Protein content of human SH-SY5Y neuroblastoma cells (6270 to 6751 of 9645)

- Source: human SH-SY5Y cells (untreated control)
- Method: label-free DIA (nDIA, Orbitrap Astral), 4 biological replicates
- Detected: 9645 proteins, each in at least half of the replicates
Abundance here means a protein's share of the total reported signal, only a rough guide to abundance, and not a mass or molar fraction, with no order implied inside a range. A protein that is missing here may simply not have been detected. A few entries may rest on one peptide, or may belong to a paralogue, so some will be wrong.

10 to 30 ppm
- ADGRL2 (Adhesion G protein-coupled receptor L2)
- AIG1 (Androgen-induced gene 1 protein)
- AP4E1 (AP-4 complex subunit epsilon-1)
- ARHGAP29 (Rho GTPase-activating protein 29)
- ATRAID (All-trans retinoic acid-induced differentiation factor)
- BCOR (BCL-6 corepressor)
- BIRC2 (Baculoviral IAP repeat-containing protein 2)
- C18orf21 (UPF0711 protein C18orf21)
- C1GALT1 (Glycoprotein-N-acetylgalactosamine 3-beta-galactosyltransferase 1)
- CENPM (Centromere protein M)
- CHTF8 (Chromosome transmission fidelity protein 8 homolog)
- CKAP2L (Cytoskeleton-associated protein 2-like)
- CNNM4 (Metal transporter CNNM4)
- CNTRL (Centriolin)
- COBLL1 (Cordon-bleu protein-like 1)
- CYLD (Ubiquitin carboxyl-terminal hydrolase CYLD)
- DERL2 (Derlin-2)
- DFFB (DNA fragmentation factor subunit beta)
- DGKD (Diacylglycerol kinase delta)
- DLX1 (Homeobox protein DLX-1)
- DOCK10 (Dedicator of cytokinesis protein 10)
- DOT1L (Histone-lysine N-methyltransferase, H3 lysine-79 specific)
- DSTYK (Dual serine/threonine and tyrosine protein kinase)
- ENDOD1 (Endonuclease domain-containing 1 protein)
- FBXL8 (F-box/LRR-repeat protein 8)
- FOXP4 (Forkhead box protein P4)
- FOXRED2 (FAD-dependent oxidoreductase domain-containing protein 2)
- GABPB1 (GA-binding protein subunit beta-1)
- GPATCH1 (G patch domain-containing protein 1)
- GRK6 (G protein-coupled receptor kinase 6)
- GSTA4 (Glutathione S-transferase A4)
- GSTM1 (Glutathione S-transferase Mu 1)
- HOOK2 (Protein Hook homolog 2)
- ICE1 (Little elongation complex subunit 1)
- IFT172 (Intraflagellar transport protein 172 homolog)
- ITFG1 (T-cell immunomodulatory protein)
- KANSL3 (KAT8 regulatory NSL complex subunit 3)
- KDM5B (Lysine-specific demethylase 5B)
- LRRC4B (Leucine-rich repeat-containing protein 4B)
- MCAM (Cell surface glycoprotein MUC18)
- MIS18BP1 (Mis18-binding protein 1)
- MPC1 (Mitochondrial pyruvate carrier 1)
- MPP2 (MAGUK p55 subfamily member 2)
- NAA80 (N-alpha-acetyltransferase 80)
- NLRX1 (NLR family member X1)
- NR2F6 (Nuclear receptor subfamily 2 group F member 6)
- OXSM (3-oxoacyl-[acyl-carrier-protein] synthase, mitochondrial)
- PCMTD1 (Protein-L-isoaspartate O-methyltransferase domain-containing protein 1)
- PCSK1N (ProSAAS)
- PDK2 ([Pyruvate dehydrogenase (acetyl-transferring)] kinase isozyme 2, mitochondrial)
- PKP4 (Plakophilin-4)
- PLEKHG4 (Puratrophin-1)
- PPIP5K1 (Inositol hexakisphosphate and diphosphoinositol-pentakisphosphate kinase 1)
- PPP1R37 (Protein phosphatase 1 regulatory subunit 37)
- PRR11 (Proline-rich protein 11)
- PTS (6-pyruvoyl tetrahydrobiopterin synthase)
- PXK (PX domain-containing protein kinase-like protein)
- QSER1 (Glutamine and serine-rich protein 1)
- RAB30 (Ras-related protein Rab-30)
- RBFA (Putative ribosome-binding factor A, mitochondrial)
- RFTN1 (Raftlin)
- RPUSD4 (Pseudouridylate synthase RPUSD4, mitochondrial)
- SATB1 (DNA-binding protein SATB1)
- SEC14L1 (SEC14-like protein 1)
- SERGEF (Secretion-regulating guanine nucleotide exchange factor)
- SIN3B (Paired amphipathic helix protein Sin3b)
- SKI (Ski oncogene)
- SLC25A36 (Solute carrier family 25 member 36)
- SNX14 (Sorting nexin-14)
- SPARC (SPARC)
- SS18L2 (SS18-like protein 2)
- TBC1D20 (TBC1 domain family member 20)
- TBC1D22B (TBC1 domain family member 22B)
- THRA (Thyroid hormone receptor alpha)
- TMEM119 (Transmembrane protein 119)
- TMEM120A (Transmembrane protein 120A)
- TMEM160 (Transmembrane protein 160)
- TMF1 (TATA element modulatory factor)
- UBE2E3 (Ubiquitin-conjugating enzyme E2 E3)
- UBR3 (E3 ubiquitin-protein ligase UBR3)
- YPEL5 (Protein yippee-like 5)
- ZCCHC7 (Zinc finger CCHC domain-containing protein 7)
- ZFYVE26 (Zinc finger FYVE domain-containing protein 26)
- ZMYM3 (Zinc finger MYM-type protein 3)
- ZNF146 (Zinc finger protein OZF)

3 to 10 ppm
- ABHD6 (Monoacylglycerol lipase ABHD6)
- ACADS (Short-chain specific acyl-CoA dehydrogenase, mitochondrial)
- ACD (Adrenocortical dysplasia protein homolog)
- ADGRE5 (Adhesion G protein-coupled receptor E5)
- ADPRH (ADP-ribosylhydrolase ARH1)
- AFG1L (AFG1-like ATPase)
- AIFM2 (Ferroptosis suppressor protein 1)
- ALDH1A3 (Retinaldehyde dehydrogenase 3)
- ALDH1L1 (Cytosolic 10-formyltetrahydrofolate dehydrogenase)
- ANAPC15 (Anaphase-promoting complex subunit 15)
- ANKRD13D (Ankyrin repeat domain-containing protein 13D)
- ANKRD54 (Ankyrin repeat domain-containing protein 54)
- ANTXR2 (Anthrax toxin receptor 2)
- APBB1IP (Amyloid beta A4 precursor protein-binding family B member 1-interacting protein)
- APC (Adenomatous polyposis coli protein)
- ARHGAP21 (Rho GTPase-activating protein 21)
- ARHGAP28 (Rho GTPase-activating protein 28)
- ARHGAP31 (Rho GTPase-activating protein 31)
- ARHGEF10L (Rho guanine nucleotide exchange factor 10-like protein)
- ARHGEF17 (Rho guanine nucleotide exchange factor 17)
- ARHGEF6 (Rho guanine nucleotide exchange factor 6)
- ARL14EP (ARL14 effector protein)
- ARMC5 (Armadillo repeat-containing protein 5)
- ARRDC1 (Arrestin domain-containing protein 1)
- ASB6 (Ankyrin repeat and SOCS box protein 6)
- ATG2A (Autophagy-related protein 2 homolog A)
- ATP11B (Phospholipid-transporting ATPase IF)
- ATP5MC2 (ATP synthase F(0) complex subunit C2, mitochondrial)
- ATP8B2 (Phospholipid-transporting ATPase ID)
- BCL2L11 (Bcl-2-like protein 11)
- BCL9L (B-cell CLL/lymphoma 9-like protein)
- BICRA (BRD4-interacting chromatin-remodeling complex-associated protein)
- BLOC1S3 (Biogenesis of lysosome-related organelles complex 1 subunit 3)
- BLTP3B (Bridge-like lipid transfer protein family member 3B)
- BNIP3 (BCL2/adenovirus E1B 19 kDa protein-interacting protein 3)
- BORCS6 (BLOC-1-related complex subunit 6)
- BRPF3 (Bromodomain and PHD finger-containing protein 3)
- BRSK2 (Serine/threonine-protein kinase BRSK2)
- BSCL2 (Seipin)
- BTN2A1 (Butyrophilin subfamily 2 member A1)
- BTRC (F-box/WD repeat-containing protein 1A)
- C15orf40 (UPF0235 protein C15orf40)
- C19orf12 (Protein C19orf12)
- C1orf43 (Protein C1orf43)
- C2CD2L (Phospholipid transfer protein C2CD2L)
- C7orf25 (UPF0415 protein C7orf25)
- CALCB (Calcitonin gene-related peptide 2)
- CAPG (Macrophage-capping protein)
- CBR4 (3-oxoacyl-[acyl-carrier-protein] reductase)
- CCDC83 (Coiled-coil domain-containing protein 83)
- CCNDBP1 (Cyclin-D1-binding protein 1)
- CCNY (Cyclin-Y)
- CCP110 (Centriolar coiled-coil protein of 110 kDa)
- CD46 (Membrane cofactor protein)
- CDC25C (M-phase inducer phosphatase 3)
- CDK10 (Cyclin-dependent kinase 10)
- CDK17 (Cyclin-dependent kinase 17)
- CDKN1B (Cyclin-dependent kinase inhibitor 1B)
- CDPF1 (Cysteine-rich DPF motif domain-containing protein 1)
- CEBPZOS (Protein CEBPZOS)
- CELSR2 (Cadherin EGF LAG seven-pass G-type receptor 2)
- CENPE (Centromere-associated protein E)
- CEP128 (Centrosomal protein of 128 kDa)
- CEP295 (Centrosomal protein of 295 kDa)
- CEP76 (Centrosomal protein of 76 kDa)
- CEP85 (Centrosomal protein of 85 kDa)
- CGREF1 (Cell growth regulator with EF hand domain protein 1)
- CHD9 (Chromodomain-helicase-DNA-binding protein 9)
- CHRNA3 (Neuronal acetylcholine receptor subunit alpha-3)
- CKMT2 (Creatine kinase S-type, mitochondrial)
- CLCN2 (Chloride channel protein 2)
- CLK3 (Dual specificity protein kinase CLK3)
- CLYBL (Citramalyl-CoA lyase, mitochondrial)
- CNTNAP1 (Contactin-associated protein 1)
- COL18A1 (Collagen alpha-1(XVIII) chain)
- COMMD6 (COMM domain-containing protein 6)
- CORO6 (Coronin-6)
- COX11 (Cytochrome c oxidase assembly protein COX11, mitochondrial)
- CPE (Carboxypeptidase E)
- CRELD1 (Protein disulfide isomerase CRELD1)
- CRIPT (Cysteine-rich PDZ-binding protein)
- CTDSP1 (Carboxy-terminal domain RNA polymerase II polypeptide A small phosphatase 1)
- CTNNBIP1 (Beta-catenin-interacting protein 1)
- CWF19L2 (CWF19-like protein 2)
- CXXC4 (CXXC-type zinc finger protein 4)
- CYP2J2 (Cytochrome P450 2J2)
- CYTH1 (Cytohesin-1)
- DAAM1 (Disheveled-associated activator of morphogenesis 1)
- DAPK3 (Death-associated protein kinase 3)
- DCBLD2 (Discoidin, CUB and LCCL domain-containing protein 2)
- DCLK2 (Serine/threonine-protein kinase DCLK2)
- DENND2B (DENN domain-containing protein 2B)
- DENND4A (C-myc promoter-binding protein)
- DGAT1 (Diacylglycerol O-acyltransferase 1)
- DHRSX (Polyprenol dehydrogenase)
- DIS3L (DIS3-like exonuclease 1)
- DLG5 (Disks large homolog 5)
- DNAJB14 (DnaJ homolog subfamily B member 14)
- DNAJB2 (DnaJ homolog subfamily B member 2)
- DNAJB4 (DnaJ homolog subfamily B member 4)
- DNAJC5 (DnaJ homolog subfamily C member 5)
- DNLZ (DNL-type zinc finger protein)
- DPH6 (Diphthine--ammonia ligase)
- DPYD (Dihydropyrimidine dehydrogenase [NADP(+)])
- DTD2 (D-aminoacyl-tRNA deacylase 2)
- DTWD2 (tRNA-uridine aminocarboxypropyltransferase 2)
- DTX3L (E3 ubiquitin-protein ligase DTX3L)
- EIF4EBP2 (Eukaryotic translation initiation factor 4E-binding protein 2)
- ENGASE (Cytosolic endo-beta-N-acetylglucosaminidase)
- EOGT (EGF domain-specific O-linked N-acetylglucosamine transferase)
- EPC2 (Enhancer of polycomb homolog 2)
- EPHB4 (Ephrin type-B receptor 4)
- EPHX2 (Bifunctional epoxide hydrolase 2)
- ERCC8 (DNA excision repair protein ERCC-8)
- ESPL1 (Separin)
- EXO1 (Exonuclease 1)
- F11R (Junctional adhesion molecule A)
- FAAP100 (Fanconi anemia core complex-associated protein 100)
- FAM111B (Serine protease FAM111B)
- FAM193A (Protein FAM193A)
- FANCB (Fanconi anemia group B protein)
- FANCL (E3 ubiquitin-protein ligase FANCL)
- FASTKD1 (FAST kinase domain-containing protein 1, mitochondrial)
- FBRS (Probable fibrosin-1)
- FDX2 (Ferredoxin-2, mitochondrial)
- FEM1B (Protein fem-1 homolog B)
- FER (Tyrosine-protein kinase Fer)
- FGD4 (FYVE, RhoGEF and PH domain-containing protein 4)
- FGFR1OP2 (FGFR1 oncogene partner 2)
- FHIT (Bis(5'-adenosyl)-triphosphatase)
- FKRP (Ribitol 5-phosphate transferase FKRP)
- FPGT (Fucose-1-phosphate guanylyltransferase)
- FRMD8 (FERM domain-containing protein 8)
- FZD1 (Frizzled-1)
- GAB1 (GRB2-associated-binding protein 1)
- GALNS (N-acetylgalactosamine-6-sulfatase)
- GALT (Galactose-1-phosphate uridylyltransferase)
- GDE1 (Glycerophosphodiester phosphodiesterase 1)
- GET1 (Guided entry of tail-anchored proteins factor 1)
- GGT7 (Glutathione hydrolase 7)
- GLB1L2 (Beta-galactosidase-1-like protein 2)
- GNA12 (Guanine nucleotide-binding protein subunit alpha-12)
- GNG11 (Guanine nucleotide-binding protein G(I)/G(S)/G(O) subunit gamma-11)
- GOLGA1 (Golgin subfamily A member 1)
- GORAB (RAB6-interacting golgin)
- GRN (Progranulin)
- GSTT1 (Glutathione S-transferase theta-1)
- H3C15 (Histone H3.2)
- HDAC4 (Histone deacetylase 4)
- HPS3 (BLOC-2 complex member HPS3)
- HSPBAP1 (HSPB1-associated protein 1)
- HUS1 (Checkpoint protein HUS1)
- ICE2 (Little elongation complex subunit 2)
- IFT140 (Intraflagellar transport protein 140 homolog)
- IFT88 (Intraflagellar transport protein 88 homolog)
- IL17RD (Interleukin-17 receptor D)
- ILRUN (Protein ILRUN)
- ING3 (Inhibitor of growth protein 3)
- ING4 (Inhibitor of growth protein 4)
- INO80E (INO80 complex subunit E)
- INPP1 (Inositol polyphosphate 1-phosphatase)
- INTS15 (Integrator complex subunit 15)
- JADE2 (E3 ubiquitin-protein ligase Jade-2)
- JAM2 (Junctional adhesion molecule B)
- KATNAL1 (Katanin p60 ATPase-containing subunit A-like 1)
- KCMF1 (E3 ubiquitin-protein ligase KCMF1)
- KCNAB2 (Voltage-gated potassium channel subunit beta-2)
- KCNH2 (Voltage-gated inwardly rectifying potassium channel KCNH2)
- KCT2 (Keratinocyte-associated transmembrane protein 2)
- KCTD10 (BTB/POZ domain-containing adapter for CUL3-mediated RhoA degradation protein 3)
- KCTD3 (BTB/POZ domain-containing protein KCTD3)
- KCTD9 (BTB/POZ domain-containing protein KCTD9)
- KHDC4 (KH homology domain-containing protein 4)
- KIAA0930 (Uncharacterized protein KIAA0930)
- KIAA1217 (Sickle tail protein homolog)
- KIAA1549 (UPF0606 protein KIAA1549)
- KLHL25 (Kelch-like protein 25)
- KLHL42 (Kelch-like protein 42)
- KMT2C (Histone-lysine N-methyltransferase 2C)
- KRT23 (Keratin, type I cytoskeletal 23)
- L3MBTL3 (Lethal(3)malignant brain tumor-like protein 3)
- LARP6 (La-related protein 6)
- LDHAL6B (L-lactate dehydrogenase A-like 6B)
- LIPE (Hormone-sensitive lipase)
- LMBR1 (Limb region 1 protein homolog)
- LMTK2 (Serine/threonine-protein kinase LMTK2)
- LZTR1 (Leucine-zipper-like transcriptional regulator 1)
- MACIR (Macrophage immunometabolism regulator)
- MAFF (Transcription factor MafF)
- MALSU1 (Mitochondrial assembly of ribosomal large subunit protein 1)
- MAN1A2 (Mannosyl-oligosaccharide 1,2-alpha-mannosidase IB)
- MAN1B1 (Endoplasmic reticulum mannosyl-oligosaccharide 1,2-alpha-mannosidase)
- MAP2K3 (Dual specificity mitogen-activated protein kinase kinase 3)
- MAPK15 (Mitogen-activated protein kinase 15)
- MBIP (MAP3K12-binding inhibitory protein 1)
- MCC (Colorectal mutant cancer protein)
- METAP1D (Methionine aminopeptidase 1D, mitochondrial)
- MGAT1 (Alpha-1,3-mannosyl-glycoprotein 2-beta-N-acetylglucosaminyltransferase)
- MIB1 (E3 ubiquitin-protein ligase MIB1)
- MICU2 (Calcium uptake protein 2, mitochondrial)
- MINDY4 (Probable ubiquitin carboxyl-terminal hydrolase MINDY-4)
- MMACHC (Cyanocobalamin reductase / alkylcobalamin dealkylase)
- MMP2 (72 kDa type IV collagenase)
- MNT (Max-binding protein MNT)
- MRM2 (rRNA methyltransferase 2, mitochondrial)
- MRPL35 (Large ribosomal subunit protein bL35m)
- MRPL52 (Large ribosomal subunit protein mL52)
- MSL2 (E3 ubiquitin-protein ligase MSL2)
- MSRA (Mitochondrial peptide methionine sulfoxide reductase)
- MSRB3 (Methionine-R-sulfoxide reductase B3)
- MTFR2 (Mitochondrial fission regulator 2)
- MTIF3 (Translation initiation factor IF-3, mitochondrial)
- MTM1 (Myotubularin)
- MTMR10 (Myotubularin-related protein 10)
- MTMR4 (Phosphatidylinositol-3,5-bisphosphate 3-phosphatase MTMR4)
- MTNAP1 (Mitochondrial nucleoid-associated protein 1)
- MTSS2 (Protein MTSS 2)
- MUTYH (Adenine DNA glycosylase)
- MYBL2 (Myb-related protein B)
- MYLK (Myosin light chain kinase, smooth muscle)
- MYO1D (Unconventional myosin-Id)
- MYO1E (Unconventional myosin-Ie)
- NAA38 (N-alpha-acetyltransferase 38, NatC auxiliary subunit)
- NABP2 (SOSS complex subunit B1)
- NAGA (Alpha-N-acetylgalactosaminidase)
- NAGLU (Alpha-N-acetylglucosaminidase)
- NAV1 (Neuron navigator 1)
- NBEAL2 (Neurobeachin-like protein 2)
- NCBP2AS2 (Protein NCBP2AS2)
- NCKAP5L (Nck-associated protein 5-like)
- NDST1 (Bifunctional heparan sulfate N-deacetylase/N-sulfotransferase 1)
- NEGR1 (Neuronal growth regulator 1)
- NEMP1 (Nuclear envelope integral membrane protein 1)
- NFAT5 (Nuclear factor of activated T-cells 5)
- NFX1 (Transcriptional repressor NF-X1)
- NLGN1 (Neuroligin-1)
- NOL3 (Nucleolar protein 3)
- NOTCH3 (Neurogenic locus notch homolog protein 3)
- NSMAF (Protein FAN)
- NTAN1 (Protein N-terminal asparagine amidohydrolase)
- OBSL1 (Obscurin-like protein 1)
- OPTN (Optineurin)
- OXR1 (Oxidation resistance protein 1)
- PAK3 (Serine/threonine-protein kinase PAK 3)
- PAN2 (PAN2-PAN3 deadenylation complex catalytic subunit PAN2)
- PAN3 (PAN2-PAN3 deadenylation complex subunit PAN3)
- PANK2 (Pantothenate kinase 2, mitochondrial)
- PARD6B (Partitioning defective 6 homolog beta)
- PASK (PAS domain-containing serine/threonine-protein kinase)
- PCBD2 (Pterin-4-alpha-carbinolamine dehydratase 2)
- PCDHB14 (Protocadherin beta-14)
- PDCD7 (Programmed cell death protein 7)
- PDE3B (cGMP-inhibited 3',5'-cyclic phosphodiesterase 3B)
- PDE4D (3',5'-cyclic-AMP phosphodiesterase 4D)
- PDE6C (Cone cGMP-specific 3',5'-cyclic phosphodiesterase subunit alpha')
- PDSS1 (All trans-polyprenyl-diphosphate synthase PDSS1)
- PEAK1 (Inactive tyrosine-protein kinase PEAK1)
- PEX10 (Peroxisome biogenesis factor 10)
- PEX12 (Peroxisome assembly protein 12)
- PFKFB3 (6-phosphofructo-2-kinase/fructose-2,6-bisphosphatase 3)
- PHYH (Phytanoyl-CoA dioxygenase, peroxisomal)
- PHYHIP (Phytanoyl-CoA hydroxylase-interacting protein)
- PI4K2B (Phosphatidylinositol 4-kinase type 2-beta)
- PIAS4 (E3 SUMO-protein ligase PIAS4)
- PIGW (Glucosaminyl-phosphatidylinositol-acyltransferase PIGW)
- PKIG (cAMP-dependent protein kinase inhibitor gamma)
- PLCH1 (1-phosphatidylinositol 4,5-bisphosphate phosphodiesterase eta-1)
- PLXNA2 (Plexin-A2)
- POLK (DNA polymerase kappa)
- POT1 (Protection of telomeres protein 1)
- POU3F2 (POU domain, class 3, transcription factor 2)
- PPFIA3 (Liprin-alpha-3)
- PPP1R3D (Protein phosphatase 1 regulatory subunit 3D)
- PPT2 (Lysosomal thioesterase PPT2)
- PRDM15 (PR domain zinc finger protein 15)
- PRDM2 (PR domain zinc finger protein 2)
- PRKCZ (Protein kinase C zeta type)
- PRMT6 (Protein arginine N-methyltransferase 6)
- PRPF40B (Pre-mRNA-processing factor 40 homolog B)
- PRR14L (Protein PRR14L)
- PSRC1 (Proline/serine-rich coiled-coil protein 1)
- PTGIS (Prostacyclin synthase)
- PTPMT1 (Phosphatidylglycerophosphatase and protein-tyrosine phosphatase 1)
- PTPRE (Receptor-type tyrosine-protein phosphatase epsilon)
- PTPRK (Receptor-type tyrosine-protein phosphatase kappa)
- PWWP2A (PWWP domain-containing protein 2A)
- RAB3IP (Rab-3A-interacting protein)
- RAB5IF (GEL complex subunit OPTI)
- RABL2A (Rab-like protein 2A)
- RAD51AP1 (RAD51-associated protein 1)
- RAD54L2 (Helicase ARIP4)
- RALGAPA2 (Ral GTPase-activating protein subunit alpha-2)
- RAP1GAP (Rap1 GTPase-activating protein 1)
- RASGRF2 (Ras-specific guanine nucleotide-releasing factor 2)
- RASSF8 (Ras association domain-containing protein 8)
- RBIS (Ribosomal biogenesis factor)
- RBPMS2 (RNA-binding protein with multiple splicing 2)
- RFK (Riboflavin kinase)
- RIC1 (Guanine nucleotide exchange factor subunit RIC1)
- RNF138 (E3 ubiquitin-protein ligase RNF138)
- RNF146 (E3 ubiquitin-protein ligase RNF146)
- RNF170 (E3 ubiquitin-protein ligase RNF170)
- ROGDI (Protein rogdi homolog)
- RP9 (Retinitis pigmentosa 9 protein)
- RPS6KA5 (Ribosomal protein S6 kinase alpha-5)
- RREB1 (Ras-responsive element-binding protein 1)
- RTTN (Rotatin)
- RYBP (RING1 and YY1-binding protein)
- S100A2 (Protein S100-A2)
- SAV1 (Protein salvador homolog 1)
- SC5D (Lathosterol oxidase)
- SDHAF3 (Succinate dehydrogenase assembly factor 3, mitochondrial)
- SEC11C (Signal peptidase complex catalytic subunit SEC11C)
- SELENOT (Thioredoxin reductase-like selenoprotein T)
- SEPSECS (O-phosphoseryl-tRNA(Sec) selenium transferase)
- SH3BP5L (SH3 domain-binding protein 5-like)
- SINHCAF (SIN3-HDAC complex-associated factor)
- SLC25A25 (Mitochondrial adenyl nucleotide antiporter SLC25A25)
- SLC30A6 (Zinc transporter 6)
- SLC31A1 (High affinity copper uptake protein 1)
- SLC37A4 (Glucose-6-phosphate exchanger SLC37A4)
- SMIM12 (Small integral membrane protein 12)
- SMIM26 (Small integral membrane protein 26)
- SMPD1 (Sphingomyelin phosphodiesterase)
- SMYD4 (Protein-lysine N-methyltransferase SMYD4)
- SNCB (Beta-synuclein)
- SNX30 (Sorting nexin-30)
- SORCS3 (VPS10 domain-containing receptor SorCS3)
- SPHK2 (Sphingosine kinase 2)
- SPIN2B (Spindlin-2B)
- SRSF12 (Serine/arginine-rich splicing factor 12)
- ST13P5 (Putative protein FAM10A5)
- ST7L (Suppressor of tumorigenicity 7 protein-like)
- SYN1 (Synapsin-1)
- SYNJ2 (Synaptojanin-2)
- TAB2 (TGF-beta-activated kinase 1 and MAP3K7-binding protein 2)
- TAF1 (Transcription initiation factor TFIID subunit 1)
- TAF3 (Transcription initiation factor TFIID subunit 3)
- TAMM41 (Phosphatidate cytidylyltransferase, mitochondrial)
- TAPT1 (Transmembrane anterior posterior transformation protein 1 homolog)
- TARBP1 (tRNA (guanosine(18)-2'-O)-methyltransferase TARBP1)
- TBC1D2 (TBC1 domain family member 2A)
- TBX2 (T-box transcription factor TBX2)
- TECPR2 (Tectonin beta-propeller repeat-containing protein 2)
- TENT2 (Poly(A) RNA polymerase GLD2)
- TERF1 (Telomeric repeat-binding factor 1)
- TEX30 (Testis-expressed protein 30)
- TGFB1 (Transforming growth factor beta-1 proprotein)
- TGIF2 (Homeobox protein TGIF2)
- TGM1 (Protein-glutamine gamma-glutamyltransferase K)
- TLE4 (Transducin-like enhancer protein 4)
- TLR9 (Toll-like receptor 9)
- TMEM168 (Transmembrane protein 168)
- TMEM181 (Transmembrane protein 181)
- TMEM259 (Membralin)
- TMEM63B (Mechanosensitive cation channel TMEM63B)
- TNS1 (Tensin-1)
- TPBG (Trophoblast glycoprotein)
- TRIM13 (E3 ubiquitin-protein ligase TRIM13)
- TRMT13 (tRNA:m(4)X modification enzyme TRM13 homolog)
- TSC1 (Hamartin)
- TSEN2 (tRNA-splicing endonuclease subunit Sen2)
- TSPAN3 (Tetraspanin-3)
- TSPYL1 (Testis-specific Y-encoded-like protein 1)
- TTC8 (Tetratricopeptide repeat protein 8)
- TTF1 (Transcription termination factor 1)
- TTL (Tubulin--tyrosine ligase)
- TTN (Titin)
- TTPAL (Alpha-tocopherol transfer protein-like)
- TUBGCP5 (Gamma-tubulin complex component 5)
- TWIST2 (Twist-related protein 2)
- UBE2D4 (Ubiquitin-conjugating enzyme E2 D4)
- UIMC1 (BRCA1-A complex subunit RAP80)
- UNC13B (Protein unc-13 homolog B)
- USP42 (Ubiquitin carboxyl-terminal hydrolase 42)
- USP9Y (Ubiquitin carboxyl-terminal hydrolase 9Y)
- WASF3 (Actin-binding protein WASF3)
- WDR19 (WD repeat-containing protein 19)
- WDR20 (WD repeat-containing protein 20)
- WDR59 (GATOR2 complex protein WDR59)
- WDR7 (WD repeat-containing protein 7)
- WIPF3 (WAS/WASL-interacting protein family member 3)
- WWP2 (NEDD4-like E3 ubiquitin-protein ligase WWP2)
- ZBED4 (Zinc finger BED domain-containing protein 4)
- ZBTB21 (Zinc finger and BTB domain-containing protein 21)
- ZBTB43 (Zinc finger and BTB domain-containing protein 43)
- ZBTB8OS (Protein archease)
- ZEB2 (Zinc finger E-box-binding homeobox 2)
- ZMYM1 (Zinc finger MYM-type protein 1)
- ZNF185 (Zinc finger protein 185)
- ZNF280D (Zinc finger protein 280D)
- ZNF451 (E3 SUMO-protein ligase ZNF451)
- ZNF512B (Zinc finger protein 512B)
- ZNF532 (Zinc finger protein 532)
- ZNF740 (Zinc finger protein 740)
- ZNFX1 (NFX1-type zinc finger-containing protein 1)
- ZNG1C/ZNG1E (Zinc-regulated GTPase metalloprotein activator 1C)